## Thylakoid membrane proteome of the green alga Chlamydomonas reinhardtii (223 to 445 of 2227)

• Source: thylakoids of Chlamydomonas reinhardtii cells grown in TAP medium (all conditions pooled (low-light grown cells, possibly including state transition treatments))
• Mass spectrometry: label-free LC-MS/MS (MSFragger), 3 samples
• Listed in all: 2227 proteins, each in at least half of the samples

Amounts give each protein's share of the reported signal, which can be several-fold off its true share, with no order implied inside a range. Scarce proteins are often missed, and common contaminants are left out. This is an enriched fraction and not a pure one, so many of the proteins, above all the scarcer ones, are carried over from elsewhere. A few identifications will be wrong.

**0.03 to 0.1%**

| gene | name |
| --- | --- |
| ATP6 | F-ATPase protein 6 |
| atpE | ATP synthase epsilon chain, chloroplastic |
| CHLRE_01g000350v5 | FAD-binding FR-type domain-containing protein |
| CHLRE_01g001100v5 | BRO1 domain-containing protein |
| CHLRE_01g002300v5 | Peptidyl-prolyl cis-trans isomerase |
| CHLRE_01g004450v5 | DUF3456 domain-containing protein |
| CHLRE_01g005050v5 | Golgi apparatus protein 1 |
| CHLRE_01g010400v5 | Uncharacterized protein |
| CHLRE_01g016300v5 | Calmodulin |
| CHLRE_01g020918v5 | M16C_associated domain-containing protein |
| CHLRE_01g027000v5 | Uncharacterized protein |
| CHLRE_01g031100v5 | PDZ domain-containing protein |
| CHLRE_01g040000v5 | Uncharacterized protein |
| CHLRE_01g042200v5 | Uncharacterized protein |
| CHLRE_01g045550v5 | Sugar phosphate transporter domain-containing protein |
| CHLRE_01g048950v5 | Uridine 5'-monophosphate synthase |
| CHLRE_01g071662v5 | Acetyl-coenzyme A synthetase |
| CHLRE_02g075700v5 | Ribosomal protein L19 |
| CHLRE_02g079800v5 | DUF1279 domain-containing protein |
| CHLRE_02g088000v5 | Prohibitin |
| CHLRE_02g090850v5 | Clp R domain-containing protein |
| CHLRE_02g093650v5 | Uncharacterized protein |
| CHLRE_02g111450v5 | Uncharacterized protein |
| CHLRE_02g115200v5 | Large ribosomal subunit protein uL15/eL18 domain-containing protein |
| CHLRE_02g118950v5 | 30S ribosomal protein S17, chloroplastic |
| CHLRE_02g119550v5 | Glutamate--tRNA ligase |
| CHLRE_02g142146v5 | NmrA-like domain-containing protein |
| CHLRE_02g142687v5 | ADP-ribosylation factor |
| CHLRE_02g143200v5 | Alanine--tRNA ligase |
| CHLRE_02g145800v5 | Malate dehydrogenase |
| CHLRE_03g146527v5 | Glutamate-5-semialdehyde dehydrogenase |
| CHLRE_03g152150v5 | C2H2-type domain-containing protein |
| CHLRE_03g157700v5 | Uncharacterized protein |
| CHLRE_03g172000v5 | 3-oxoacyl-[acyl-carrier-protein] reductase |
| CHLRE_03g175200v5 | Bacterial surface antigen (D15) domain-containing protein |
| CHLRE_03g175400v5 | Glucose-6-phosphate isomerase |
| CHLRE_03g182050v5 | Long-chain-fatty-acid--CoA ligase |
| CHLRE_03g190100v5 | Eukaryotic translation initiation factor 3 subunit B |
| CHLRE_03g193850v5 | Succinate--CoA ligase |
| CHLRE_03g194350v5 | Proton pump-interactor 1 |
| CHLRE_03g198950v5 | PsbP C-terminal domain-containing protein |
| CHLRE_03g206600v5 | Dihydroxy-acid dehydratase |
| CHLRE_03g208050v5 | 3-hydroxyacyl-[acyl-carrier-protein] dehydratase |
| CHLRE_04g211800v5 | Uncharacterized protein |
| CHLRE_04g214500v5 | Isocitrate dehydrogenase |
| CHLRE_04g223850v5 | RNA helicase |
| CHLRE_04g231222v5 | SRCR domain-containing protein |
| CHLRE_05g233050v5 | Uncharacterized protein |
| CHLRE_05g233950v5 | CAAD domain-containing protein |
| CHLRE_05g234637v5 | Uncharacterized protein |
| CHLRE_05g238650v5 | DUF3707 domain-containing protein |
| CHLRE_05g238687v5 | DUF3707 domain-containing protein |
| CHLRE_05g242000v5 | Mg-protoporphyrin IX chelatase |
| CHLRE_06g256250v5 | Maintenance of Photosystem II under High light 2 C-terminal domain-containing protein |
| CHLRE_06g262700v5 | Cytochrome b-c1 complex subunit 7 |
| CHLRE_06g263300v5 | Peroxisomal membrane protein 11C |
| CHLRE_06g264200v5 | Succinate dehydrogenase [ubiquinone] iron-sulfur subunit, mitochondrial |
| CHLRE_06g264300v5 | 30S ribosomal protein S15 |
| CHLRE_06g269950v5 | Uncharacterized protein |
| CHLRE_06g272050v5 | Phosphoglycerate mutase (2,3-diphosphoglycerate-independent) |
| CHLRE_06g272850v5 | Uncharacterized protein |
| CHLRE_06g273600v5 | Uncharacterized protein |
| CHLRE_06g275100v5 | Nucleolin |
| CHLRE_06g278135v5 | 60S ribosomal protein L21-2 |
| CHLRE_06g278185v5 | UDP-glucose 6-dehydrogenase |
| CHLRE_06g278255v5 | S1 motif domain-containing protein |
| CHLRE_06g278750v5 | Uncharacterized protein |
| CHLRE_06g289550v5 | Uncharacterized protein |
| CHLRE_06g293850v5 | Uncharacterized protein |
| CHLRE_06g294950v5 | Enoyl-[acyl-carrier-protein] reductase (NADH) |
| CHLRE_06g300700v5 | NAD(P)-bd_dom domain-containing protein |
| CHLRE_07g321400v5 | DUF4215 domain-containing protein |
| CHLRE_07g325500v5 | Magnesium chelatase |
| CHLRE_07g331900v5 | Small ribosomal subunit protein uS15 N-terminal domain-containing protein |
| CHLRE_07g339150v5 | Uncharacterized protein |
| CHLRE_07g343700v5 | Dihydrolipoyllysine-residue succinyltransferase |
| CHLRE_07g349200v5 | Mitochondrial import inner membrane translocase subunit TIM22 |
| CHLRE_07g357850v5 | Large ribosomal subunit protein eL22 |
| CHLRE_08g358580v5 | Carbamoyl-phosphate synthase (glutamine-hydrolyzing) |
| CHLRE_08g360900v5 | Uncharacterized protein |
| CHLRE_08g362450v5 | Alpha-amylase |
| CHLRE_08g382500v5 | 40S ribosomal protein S25 |
| CHLRE_09g391097v5 | TRASH domain-containing protein |
| CHLRE_09g392867v5 | GPS domain-containing protein |
| CHLRE_09g393200v5 | Heat shock 70 kDa protein, mitochondrial |
| CHLRE_09g396400v5 | Bi-ubiquitin |
| CHLRE_09g401886v5 | L-ascorbate peroxidase |
| CHLRE_09g402300v5 | Uncharacterized protein |
| CHLRE_09g402775v5 | SPX domain-containing protein |
| CHLRE_09g405850v5 | NADH:ubiquinone oxidoreductase 49 kD subunit |
| CHLRE_09g406600v5 | Uncharacterized protein |
| CHLRE_09g411100v5 | S10_plectin domain-containing protein |
| CHLRE_09g411200v5 | Uncharacterized protein |
| CHLRE_09g416350v5 | Uncharacterized protein |
| CHLRE_09g417150v5 | Catalase |
| CHLRE_09g417200v5 | Uncharacterized protein |
| CHLRE_10g420700v5 | Uncharacterized protein |
| CHLRE_10g420750v5 | Ribosomal protein eL8/eL30/eS12/Gadd45 domain-containing protein |
| CHLRE_10g430501v5 | PB1 domain-containing protein |
| CHLRE_10g434450v5 | Putative NADH:ubiquinone oxidoreductase 39 kDa subunit |
| CHLRE_10g439850v5 | Transmembrane 9 superfamily member |
| CHLRE_10g451900v5 | threonine synthase |
| CHLRE_10g452450v5 | Uncharacterized protein |
| CHLRE_10g456050v5 | NAD(P)H dehydrogenase (quinone) |
| CHLRE_10g456200v5 | 40S ribosomal protein S24 |
| CHLRE_11g467535v5 | Uncharacterized protein |
| CHLRE_11g467578v5 | Ribosomal_L28e domain-containing protein |
| CHLRE_11g477300v5 | TOG domain-containing protein |
| CHLRE_11g477950v5 | ADP-ribosylglycohydrolase |
| CHLRE_12g484050v5 | 60S ribosomal protein L36 |
| CHLRE_12g490500v5 | Uncharacterized protein |
| CHLRE_12g494450v5 | 30S ribosomal protein S16, chloroplastic |
| CHLRE_12g494750v5 | Uncharacterized protein |
| CHLRE_12g495850v5 | 3-oxoacyl-[acyl-carrier-protein] reductase |
| CHLRE_12g498900v5 | 40S ribosomal protein S7 |
| CHLRE_12g500500v5 | Methyltransferase |
| CHLRE_12g507400v5 | Long-chain-fatty-acid--CoA ligase |
| CHLRE_12g510650v5 | Fructose-bisphosphatase |
| CHLRE_12g512600v5 | Large ribosomal subunit protein uL15/eL18 domain-containing protein |
| CHLRE_12g514500v5 | Small ribosomal subunit protein uS17 N-terminal domain-containing protein |
| CHLRE_12g519100v5 | Acetyl-CoA carboxytransferase |
| CHLRE_12g519300v5 | Uncharacterized protein |
| CHLRE_12g519350v5 | Prohibitin |
| CHLRE_12g525200v5 | Nop domain-containing protein |
| CHLRE_12g528750v5 | Uncharacterized protein |
| CHLRE_12g530300v5 | Peptidylprolyl isomerase |
| CHLRE_12g534800v5 | Glycine cleavage system P protein |
| CHLRE_12g535950v5 | Uncharacterized protein |
| CHLRE_12g537200v5 | Oxoglutarate dehydrogenase (succinyl-transferring) |
| CHLRE_12g552200v5 | Alpha-1,4 glucan phosphorylase |
| CHLRE_12g556050v5 | 50S ribosomal protein L9, chloroplastic |
| CHLRE_12g557600v5 | Adenylate kinase |
| CHLRE_13g564250v5 | Eukaryotic translation initiation factor 3 subunit A |
| CHLRE_13g565850v5 | Coatomer subunit alpha |
| CHLRE_13g566650v5 | Long-chain-fatty-acid--CoA ligase |
| CHLRE_13g567950v5 | Glucose-1-phosphate adenylyltransferase |
| CHLRE_13g573351v5 | 30S ribosomal protein S9, chloroplastic |
| CHLRE_13g577100v5 | Acyl carrier protein |
| CHLRE_13g583550v5 | Chloroplast vesicle-inducing protein in plastids 1 |
| CHLRE_13g604650v5 | Peptidase_M24 domain-containing protein |
| CHLRE_14g612450v5 | Ribosomal_L18e/L15P domain-containing protein |
| CHLRE_14g617900v5 | Uncharacterized protein |
| CHLRE_14g621450v5 | Large ribosomal subunit protein uL18 C-terminal eukaryotes domain-containing protein |
| CHLRE_15g635600v5 | NAC-A/B domain-containing protein |
| CHLRE_15g641200v5 | Mitochondrial substrate carrier protein |
| CHLRE_16g650550v5 | Nucleoside diphosphate kinase |
| CHLRE_16g661050v5 | Uncharacterized protein |
| CHLRE_16g665250v5 | Thylakoid membrane protein |
| CHLRE_16g675650v5 | methylmalonate-semialdehyde dehydrogenase (CoA acylating) |
| CHLRE_16g680000v5 | Uncharacterized protein |
| CHLRE_16g693500v5 | DUF4397 domain-containing protein |
| CHLRE_16g693600v5 | Hydroxyproline-rich cell wall protein |
| CHLRE_16g696000v5 | BRO1 domain-containing protein |
| CHLRE_17g701500v5 | J domain-containing protein |
| CHLRE_17g701650v5 | 60S ribosomal protein L27 |
| CHLRE_17g705000v5 | Uncharacterized protein |
| CHLRE_17g713200v5 | Anion permease |
| CHLRE_17g717850v5 | DUF3707 domain-containing protein |
| CHLRE_17g719000v5 | RNA helicase |
| CHLRE_17g721300v5 | Uncharacterized protein |
| CHLRE_17g726750v5 | Phospho-2-dehydro-3-deoxyheptonate aldolase |
| CHLRE_17g734500v5 | Uncharacterized protein |
| CHLRE_18g749447v5 | Aspartokinase |
| CHLRE_48g761197v5 | Large ribosomal subunit protein uL3c |
| cox2a | Cytochrome c oxidase subunit II |
| CTH1 | Magnesium-protoporphyrin IX monomethyl ester [oxidative] cyclase 2, chloroplastic |
| cyc1 | Cytochrome c1 |
| EZY11 | UDP-arabinopyranose mutase |
| GBP1 | Gbp1p |
| GLN1 | Glutamine synthetase cytosolic isozyme |
| HSP90C | Heat shock protein 90C |
| LciC | Low-CO2 inducible protein LCIC |
| Lhcbm9 | Chlorophyll a-b binding protein, chloroplastic |
| NADP-mdh | Malate dehydrogenase (NADP(+)) |
| P05434 | Caltractin |
| P23489 | Ribulose bisphosphate carboxylase/oxygenase activase, chloroplastic |
| PDS | Phytoene dehydrogenase |
| PHOA | Alpha-1,4 glucan phosphorylase |
| PHOT | Phototropin |
| Pmp1 | LciB |
| Ppx1 | Protoporphyrinogen oxidase |
| psbW | Photosystem II reaction center W protein, chloroplastic |
| Rap38 | 38 kDa ribosome-associated protein |
| risp | Cytochrome b-c1 complex subunit Rieske, mitochondrial |
| rpl2 | Large ribosomal subunit protein uL2c |
| rpl5 | Large ribosomal subunit protein uL5c |
| RPS27 | Small ribosomal subunit protein eS27 |
| rps4 | Small ribosomal subunit protein uS4c |
| rps7 | Small ribosomal subunit protein uS7c |
| rps9 | Small ribosomal subunit protein uS9c |
| shmt | Serine hydroxymethyltransferase |
| ycf78 | Uncharacterized membrane protein ycf78 |
| YPTC1 | GTP-binding protein YPTC1 |

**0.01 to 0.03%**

| gene name | description |
| --- | --- |
| CHLRE_01g016514v5 | Dihydrolipoyl dehydrogenase |
| CHLRE_01g027800v5 | V-type proton ATPase subunit H |
| CHLRE_02g077750v5 | RING-type domain-containing protein |
| CHLRE_03g164000v5 | Uncharacterized protein |
| CHLRE_03g185550v5 | Sedoheptulose-1,7-bisphosphatase |
| CHLRE_03g191050v5 | GTP-binding nuclear protein |
| CHLRE_06g279150v5 | Aspartate--tRNA ligase |
| CHLRE_06g284750v5 | Tr-type G domain-containing protein |
| CHLRE_07g344550v5 | Phosphoglycerate dehydrogenase |
| CHLRE_09g388467v5 | Guanosine nucleotide diphosphate dissociation inhibitor |
| CHLRE_09g416050v5 | Argininosuccinate synthase |
| CHLRE_09g416800v5 | Uncharacterized protein |
| CHLRE_11g467707v5 | ATP synthase F1 complex delta/epsilon subunit N-terminal domain-containing protein |
| CHLRE_11g479500v5 | Ribosomal protein L4 |
| CHLRE_12g490350v5 | 4-hydroxy-3-methylbut-2-en-1-yl diphosphate synthase (ferredoxin), chloroplastic |
| CHLRE_12g493950v5 | Uncharacterized protein |
| CHLRE_12g499800v5 | ATP synthase subunit J, mitochondrial |
| CHLRE_12g509050v5 | PsbP C-terminal domain-containing protein |
| CHLRE_12g510800v5 | Mg-protoporphyrin IX chelatase |
| CHLRE_12g514750v5 | Citrate synthase |
| CHLRE_12g544450v5 | DUF4347 domain-containing protein |
| CHLRE_13g567600v5 | Uncharacterized protein |
| CHLRE_13g568900v5 | Uncharacterized protein |
| CHLRE_16g682300v5 | 40S ribosomal protein S26 |
| CHLRE_18g749847v5 | Dihydrolipoyl dehydrogenase |
| CHLRE_19g750547v5 | NADH:ubiquinone reductase (non-electrogenic) |
| PRKA | Phosphoribulokinase, chloroplastic |
| rpl14 | Large ribosomal subunit protein uL14c |
| rps12 | Small ribosomal subunit protein uS12c |
| rps8 | Small ribosomal subunit protein uS8c |